## Csmd1, CUB and Sushi multiple domains 1, Rattus norvegicus [E9PT92]

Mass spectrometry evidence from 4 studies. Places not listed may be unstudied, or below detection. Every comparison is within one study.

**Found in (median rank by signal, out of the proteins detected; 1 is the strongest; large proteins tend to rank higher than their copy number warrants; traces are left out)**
frontal cortex  rank 1400 of 6700 (1 study)
hippocampus  rank 5300 of 8500 (2 studies, 5200 to 5300)

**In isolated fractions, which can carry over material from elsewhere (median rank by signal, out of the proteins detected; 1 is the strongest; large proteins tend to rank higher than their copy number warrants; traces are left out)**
cortical neurons, cell surface  rank 240 of 830 (1 study)
frontal cortex, synaptosomes  rank 1000 of 6700 (1 study)